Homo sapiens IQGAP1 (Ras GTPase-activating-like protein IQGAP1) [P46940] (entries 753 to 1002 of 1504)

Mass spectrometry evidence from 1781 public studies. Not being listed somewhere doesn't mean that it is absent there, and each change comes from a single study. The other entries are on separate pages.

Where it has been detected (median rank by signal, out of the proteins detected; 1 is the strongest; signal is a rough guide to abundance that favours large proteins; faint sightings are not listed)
• 3D intestinal model  rank 320 of 1100 (1 study)
• skin dermal-epidermal junction  rank 290 of 920 (1 study)
• pheochromocytoma cells  rank 580 of 3600 (1 study)
• IGROV1 cells  rank 700 of 5200 (1 study)
• SK-N-BE(2) cells  rank 810 of 6600 (2 studies, 560 to 1100)
• HK-2 cells  rank 680 of 4600 (2 studies, 610 to 740)
• neural stem cells  rank 920 of 8400 (2 studies, 890 to 950)
• HepG2 cells  rank 780 of 6000 (20 studies, middle half 330 to 1100)
• 143B cells  rank 680 of 4500 (1 study)
• melanoma tumor  rank 530 of 2700 (1 study)
• choroid plexus organoids  rank 830 of 6300 (1 study)
• menstrual blood-derived mesenchymal stem cells  rank 380 of 1300 (1 study)
• cerebral organoids  rank 780 of 5400 (9 studies, middle half 570 to 1100)
• heart left ventricle  rank 590 of 3100 (5 studies, 340 to 1200)
• jejunal enterocytes  rank 840 of 6200 (1 study)
• trigeminal ganglion  rank 510 of 2300 (1 study)
• SUP-T1 cells  rank 560 of 2700 (2 studies, 440 to 680)
• MO3.13 cells  rank 450 of 1700 (3 studies, 420 to 680)
• blastocyst  rank 820 of 5800 (1 study)
• surgical drain fluid  rank 450 of 1700 (1 study)
• vagina (microbial community with Homo sapiens)  rank 250 of 520 (1 study)
• induced hepatocytes  rank 850 of 5900 (1 study)
• 3D intestinal model (Homo sapiens with Entamoeba histolytica)  rank 390 of 1200 (1 study)
• pluripotent stem cell-derived neurons  rank 720 of 4100 (1 study)
• medulla-derived Silk-Ovarioids  rank 270 of 580 (1 study)
• intestine  rank 560 of 2400 (2 studies, 290 to 830)
• articular cartilage  rank 290 of 630 (3 studies, 240 to 740)
• differentiated neurons  rank 660 of 3200 (1 study)
• kidney organoids  rank 720 of 3800 (2 studies, 540 to 910)
• drain fluid  rank 450 of 1500 (1 study)
• NUGC-4 cells  rank 560 of 2300 (1 study)
• CuFi-5 cells  rank 720 of 3700 (1 study)
• cortex-derived Silk-Ovarioids  rank 280 of 580 (1 study)
• SCC-25 cells  rank 680 of 3300 (1 study)
• Huh7 xenograft tumor (Homo sapiens with Mus musculus)  rank 810 of 4400 (1 study)
• dental pulp  rank 360 of 870 (1 study)
• rectal cancer  rank 780 of 4000 (1 study)
• OV231 cells  rank 1000 of 7200 (1 study)
• intracranial artery  rank 250 of 420 (1 study)
• QBI-293 cells  rank 1000 of 7000 (1 study)
• Mast97 cells  rank 1200 of 8700 (1 study)
• prefrontal cortex  rank 1200 of 8500 (1 study)
• HepaRG cells  rank 590 of 2200 (3 studies, 300 to 730)
• LGG275 astrocytoma cells  rank 920 of 5300 (1 study)
• blood  rank 600 of 2200 (2 studies, 440 to 750)
• neuroblastoma cells  rank 680 of 2700 (2 studies, 600 to 750)
• NCI-H23 cells  rank 970 of 5400 (2 studies, 720 to 1200)
• NIH:OVCAR-3 cells  rank 920 of 4900 (1 study)
• teratoma  rank 770 of 3400 (1 study)
• A375R cells  rank 990 of 5600 (1 study)
• pluripotent stem cells  rank 1000 of 5600 (1 study)
• left ventricle  rank 960 of 5000 (5 studies, 510 to 1600)
• HEK293T cells (Homo sapiens with Human immunodeficiency virus 2)  rank 390 of 810 (1 study)
• RMG-1 cells  rank 680 of 2500 (1 study)
• retina  rank 880 of 4100 (2 studies, 830 to 920)
• brain organoids (Homo sapiens with Oropouche virus)  rank 990 of 5200 (1 study)
• H1944 cells  rank 710 of 2700 (1 study)
• diffuse intrinsic pontine glioma cells  rank 800 of 3300 (1 study)
• KARPAS-45 cells  rank 810 of 3400 (1 study)
• peripheral nerve  rank 300 of 450 (1 study)
• cortical organoids  rank 990 of 4900 (4 studies, 78 to 2600)
• feces  rank 360 of 610 (1 study)
• vestibular schwannoma  rank 330 of 530 (1 study)
• iPSC-derived midbrain progenitor cells  rank 1200 of 6700 (1 study)
• inner limiting membrane  rank 380 of 670 (1 study)
• HEK293 Flp-In cells  rank 1400 of 8400 (1 study)
• breast milk  rank 320 of 460 (1 study)
• neural progenitor cells  rank 940 of 4000 (6 studies, 260 to 2000)
• HD-MB03 cells  rank 990 of 4300 (2 studies, 570 to 1400)
• blood serum  rank 550 of 1300 (1 study)
• HCT-15 cells  rank 1200 of 5900 (2 studies, 580 to 1700)
• NLF cells  rank 900 of 3600 (1 study)
• duodenum  rank 560 of 1300 (2 studies, 480 to 640)
• hematopoietic stem cells  rank 910 of 3500 (1 study)
• right ventricle myocardium  rank 800 of 2600 (1 study)
• seminal vesicle  rank 670 of 1800 (1 study)
• small intestine epithelium  rank 470 of 890 (1 study)
• cardiac microtissue  rank 900 of 3300 (1 study)
• amniotic fluid cells  rank 660 of 1800 (3 studies, 480 to 760)
• brainstem organoids  rank 870 of 3000 (1 study)
• 22Rv1 cells  rank 1100 of 5100 (9 studies, middle half 430 to 1400)
• outer foreskin  rank 400 of 600 (1 study)
• urine  rank 680 of 1700 (6 studies, 240 to 1400)
• MAST109 cells  rank 1500 of 8700 (1 study)
• SU-DIPGXIII cells  rank 860 of 2600 (1 study)
• BE(2)-C cells  rank 1200 of 5400 (2 studies, 1100 to 1400)
• KCNR cells  rank 1600 of 8700 (1 study)
• Flp-In 293 cells  rank 1500 of 7700 (1 study)
• Huh-7 Lunet cells  rank 890 of 2700 (1 study)
• bronchoalveolar lavage fluid (Homo sapiens with Severe acute respiratory syndrome coronavirus 2)  rank 460 of 720 (1 study)
• 2-cell embryo  rank 1300 of 6100 (1 study)
• A2780 cells  rank 1400 of 6100 (4 studies, 800 to 2100)
• NBL-S cells  rank 1100 of 3900 (1 study)
• bile  rank 810 of 2000 (2 studies, 750 to 860)
• right atrial appendage  rank 1100 of 3900 (1 study)
• stem cell-derived islets  rank 1300 of 4700 (1 study)
• left ventricle myocardium  rank 980 of 2700 (2 studies, 830 to 1100)
• iPSC-derived cardiomyocytes  rank 1400 of 6000 (7 studies, 230 to 3700)
• neural stem cell spheroids  rank 970 of 2600 (1 study)
• frontal lobe  rank 1000 of 3000 (1 study)
• HEL cells  rank 1400 of 5500 (1 study)
• Huh7 cells (Homo sapiens with Zika virus)  rank 820 of 1800 (1 study)
• follicular fluid  rank 620 of 980 (1 study)
• bone marrow plasma cells  rank 1300 of 3900 (1 study)
• telencephalic organoids  rank 1600 of 5900 (1 study)
• intracellular in epithelial cells (Pseudomonas aeruginosa with Homo sapiens)  rank 1300 of 4200 (1 study)
• interventricular septum  rank 1500 of 5400 (1 study)
• induced neurons  rank 1600 of 5900 (5 studies, 730 to 1800)
• skeletal muscle  rank 1100 of 2700 (11 studies, middle half 830 to 1700)
• C3A cells  rank 1300 of 3400 (1 study)
• ventricular zone  rank 1100 of 2600 (1 study)
• myocardium  rank 1200 of 2800 (1 study)
• brain  rank 1500 of 4500 (4 studies, 590 to 2200)
• heart  rank 1500 of 4300 (2 studies, 1400 to 1500)
• white matter  rank 1300 of 3600 (3 studies, 910 to 2100)
• VL-17A cells  rank 1700 of 6100 (1 study)
• iPSC-derived midbrain dopaminergic neurons  rank 1900 of 6800 (2 studies, 440 to 3300)
• medulla oblongata  rank 1200 of 2900 (1 study)
• skeletal muscle fibers  rank 1200 of 2400 (3 studies, 700 to 2000)
• cerebral cortex  rank 1800 of 5500 (4 studies, 1500 to 2200)
• Huh7 cells (Homo sapiens with Dengue virus)  rank 1000 of 1800 (1 study)
• olfactory bulb  rank 1300 of 3000 (2 studies, 1100 to 1600)
• SK-N-BE(2)-C cells  rank 1700 of 4700 (1 study)
• differentiated SH-SY5Y cells  rank 890 of 1300 (1 study)
• iPSC-derived neural stem cells (Homo sapiens with Zika virus)  rank 950 of 1500 (1 study)
• primary hepatocytes  rank 1800 of 5400 (2 studies, 970 to 2700)
• hippocampal graft (Homo sapiens with Mus musculus)  rank 2200 of 7600 (1 study)
• blood platelets  rank 1500 of 3700 (2 studies, 960 to 2100)
• iPSC-derived neurons  rank 2100 of 6800 (6 studies, 620 to 4100)
• iPSC-derived neural stem cells  rank 990 of 1500 (1 study)
• dental plaque (microbial community with Homo sapiens)  rank 1300 of 2500 (1 study)
• iPSC-derived neural stem cells (Homo sapiens with Dengue virus)  rank 1000 of 1500 (1 study)
• platelets  rank 1600 of 3800 (2 studies, 920 to 2300)
• cultured adipocytes  rank 2100 of 6000 (1 study)
• occipital cortex  rank 1700 of 3800 (1 study)
• perirhinal cortex  rank 1900 of 4900 (1 study)
• LUHMES cells  rank 1900 of 4700 (2 studies, 1700 to 2100)
• type 1 skeletal muscle fibers  rank 1200 of 1900 (1 study)
• hippocampus  rank 1900 of 4200 (3 studies, 680 to 1900)
• parietal cortex  rank 1800 of 3700 (1 study)
• Huh7 cells (Homo sapiens with Poliovirus)  rank 1200 of 1800 (1 study)
• cerebellum  rank 1800 of 3800 (3 studies, 1800 to 2100)
• entorhinal cortex  rank 2000 of 4800 (1 study)
• IMR-32 cells  rank 1700 of 3200 (1 study)
• type 2 skeletal muscle fibers  rank 1300 of 1900 (1 study)
• temporal cortex  rank 2100 of 4800 (2 studies, 1600 to 2600)
• iPSC-derived cortical neurons  rank 2300 of 5500 (2 studies, 1600 to 3000)
• iPSC-derived dopaminergic neurons  rank 3000 of 8800 (1 study)
• hepatocytes  rank 2300 of 5200 (2 studies, 1100 to 3500)
• cardiac organoids  rank 2400 of 5200 (2 studies, 2200 to 2600)
• substantia nigra  rank 2400 of 5000 (2 studies, 2100 to 2600)
• soleus muscle  rank 2300 of 4700 (2 studies, 1100 to 3500)
• brainstem  rank 2100 of 4000 (1 study)
• hepatocyte spheroids  rank 2000 of 3400 (2 studies, 1800 to 2200)
• dorsolateral prefrontal cortex  rank 1800 of 2800 (1 study)
• middle temporal gyrus  rank 2000 of 3200 (1 study)
• sensorimotor cortex  rank 2000 of 3200 (1 study)
• frontal cortex  rank 2200 of 3900 (4 studies, 2100 to 2500)
• germinal vesicle oocytes  rank 2700 of 6000 (1 study)
• double-positive cells  rank 2700 of 5800 (1 study)
• temporal lobe  rank 2600 of 3800 (1 study)
• neurons  rank 3400 of 5800 (1 study)
• dentate gyrus  rank 3300 of 4900 (1 study)

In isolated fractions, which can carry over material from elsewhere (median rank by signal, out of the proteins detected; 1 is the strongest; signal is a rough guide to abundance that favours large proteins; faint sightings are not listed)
• MOLM-14 cells, extracellular vesicles  rank 4 of 2800 (1 study)
• MDA-MB-231 cells, sheddome supernatant  rank 16 of 2100 (1 study)
• fibroblasts, cytosol  rank 28 of 6100 (1 study)
• primary NK cells, extracellular vesicles  rank 16 of 1700 (1 study)
• fibroblasts, cytosol (Homo sapiens with Murine respirovirus)  rank 30 of 5900 (1 study)
• NCI-H358 cells in decellularized lung scaffold, extracellular matrix extract (Homo sapiens with Rattus norvegicus)  rank 22 of 3000 (1 study)
• metastatic melanoma tissue, extracellular vesicles  rank 40 of 6000 (1 study)
• KM12L4a cells, culture medium  rank 29 of 2700 (1 study)
• keratinocytes, integrin adhesion complexes  rank 23 of 1500 (1 study)
• HIPEC cells, extracellular vesicles (Homo sapiens with Human betaherpesvirus 5)  rank 29 of 2300 (1 study)
• HCA2 fibroblasts, cytosol  rank 11 of 300 (1 study)
• SW480 cells, extracellular vesicles  rank 26 of 1600 (2 studies, 11 to 42)
• PANC-1 cells, extracellular vesicles  rank 35 of 2500 (1 study)
• bronchoalveolar lavage fluid, depleted of abundant proteins  rank 29 of 1700 (1 study)
• HT-29 cells, extracellular vesicles  rank 35 of 2300 (1 study)
• lung cancer cell lines, culture medium  rank 47 of 4100 (1 study)
• fibroblasts, organelles (Homo sapiens with Murine respirovirus)  rank 62 of 6700 (1 study)
• skin, cellular extract  rank 30 of 1500 (1 study)
• SW1353 cells, ribosomes  rank 15 of 360 (1 study)
• trophectoderm stem cells, extracellular vesicles  rank 39 of 2300 (1 study)
• MCF7 cells, membrane and organelle fraction  rank 35 of 1800 (1 study)
• HIPEC cells, extracellular vesicles  rank 40 of 2200 (1 study)
• PLB-985 cells, extracellular vesicles  rank 33 of 1500 (1 study)
• pancreatic cancer cell lines, culture medium  rank 49 of 2900 (2 studies, 35 to 63)
• PLB-985 cells, extracellular vesicles (Homo sapiens with Aspergillus fumigatus)  rank 36 of 1500 (1 study)
• colorectal cancer cell lines, culture medium  rank 59 of 4100 (1 study)
• fibroblasts, organelles  rank 77 of 6700 (1 study)
• SiHa cells, cytoplasm  rank 44 of 2200 (1 study)
• COLO 205 cells, extracellular vesicles  rank 44 of 2100 (1 study)
• PNT2 cells, membranes  rank 55 of 3000 (1 study)
• DiFi cells, supermeres  rank 34 of 1100 (2 studies, 17 to 51)
• brain microvascular endothelial cells, extracellular vesicles (Homo sapiens with Escherichia coli)  rank 36 of 1200 (1 study)
• MDA-MB-231 cells, culture medium  rank 54 of 2700 (3 studies, 47 to 250)
• JEG-3 cells, extracellular vesicles (Homo sapiens with Zika virus)  rank 42 of 1600 (1 study)
• virions (Human betaherpesvirus 5 with Homo sapiens)  rank 54 of 2300 (2 studies, 22 to 86)
• JEG-3 cells, extracellular vesicles  rank 49 of 1600 (1 study)
• cancer-associated fibroblasts, culture medium  rank 78 of 4100 (1 study)
• trophectoderm stem cells, nanovesicles  rank 57 of 2100 (1 study)
• SH-SY5Y cells, mitochondria  rank 71 of 3000 (1 study)
• Jurkat cells, extracellular vesicles  rank 72 of 3100 (2 studies, 21 to 120)
• pancreatic cancer cell lines, cell surface  rank 78 of 3600 (1 study)
• H2228 cells, culture medium  rank 48 of 1300 (1 study)
• KE-37 cells, centrosomes  rank 75 of 3000 (1 study)
• iPSC-derived astrocytes, extracellular vesicles  rank 84 of 3600 (1 study)
• LoVo cells, extracellular vesicles  rank 62 of 2000 (1 study)
• HCT116 cells, cytoplasm  rank 76 of 3000 (2 studies, 23 to 130)
• plasma cells, cell surface  rank 84 of 3500 (1 study)
• MDA-MB-468 cells, culture medium  rank 70 of 2400 (1 study)
• HPDE cells, culture medium  rank 63 of 2000 (1 study)
• natural killer cells, extracellular vesicles  rank 40 of 700 (1 study)
• Caco-2 cells, membranes  rank 79 of 2600 (1 study)
• glioblastoma cells, culture medium  rank 77 of 2300 (2 studies, 52 to 100)
• LAPC-4 cells, extracellular vesicles  rank 120 of 5600 (1 study)
• SK-BR-3 cells, membranes  rank 81 of 2500 (1 study)
• Huh7 cells, cytoplasm  rank 120 of 5700 (1 study)
• placenta, extracellular matrix  rank 56 of 1100 (1 study)
• iPSC-derived astrocytes, extracellular vesicles (Homo sapiens with JC polyomavirus)  rank 100 of 3600 (1 study)
• NCI-H358 tumoroids, extracellular matrix extract  rank 86 of 2500 (1 study)
• LoVo cells, culture medium  rank 79 of 2100 (1 study)
• HCT116 cells, extracellular vesicles  rank 74 of 1800 (1 study)
• Caco-2 cells, extracellular vesicles  rank 72 of 1700 (1 study)
• CD4+ T cells, extracellular vesicles  rank 57 of 1000 (1 study)
• DiFi cells, extracellular nanoparticles  rank 66 of 1300 (1 study)
• brain microvascular endothelial cells, extracellular vesicles  rank 72 of 1500 (3 studies, 36 to 160)
• A549 cells, early endosomes (Homo sapiens with Influenza A virus)  rank 160 of 7400 (1 study)
• brain microvascular endothelial cells, culture medium  rank 77 of 1700 (1 study)
• IMR-90 cells, insoluble fraction  rank 160 of 7300 (1 study)
• LS1034 cells, culture medium  rank 140 of 5700 (1 study)
• H1975 cells, culture medium  rank 67 of 1200 (1 study)
• aorta, anion exchange late peak  rank 68 of 1200 (1 study)
• bronchial epithelial cells, mucus  rank 130 of 4000 (1 study)
• HUVEC, culture medium  rank 110 of 3100 (1 study)
• PANC-1 cells, culture medium  rank 96 of 2200 (2 studies, 35 to 160)
• MCF7 cells, extracellular vesicles  rank 91 of 2000 (5 studies, 19 to 160)
• K562 cells, NP-40-soluble fraction  rank 150 of 5400 (1 study)
• HEK293T cells, FUS droplets  rank 100 of 2400 (1 study)
• nasal epithelial cells, mucus  rank 130 of 4000 (1 study)
• pancreatic cancer cell lines, nucleus  rank 110 of 2800 (1 study)
• regulatory T cells, extracellular vesicles  rank 62 of 840 (1 study)
• engineered vascular tissue, soluble extract  rank 190 of 8100 (1 study)
• lung microvascular endothelial cells, culture medium  rank 37 of 300 (1 study)
• CD8+ T cells, extracellular vesicles  rank 52 of 580 (1 study)
• HT-29 cells, culture medium  rank 100 of 2200 (1 study)
• H1703 cells, culture medium  rank 73 of 1100 (1 study)
• fibroblasts, nucleus (Homo sapiens with Murine respirovirus)  rank 180 of 6600 (1 study)
• HCT116 cells, membranes  rank 130 of 3100 (2 studies, 23 to 230)
• aortic valve, extracellular vesicles  rank 68 of 900 (1 study)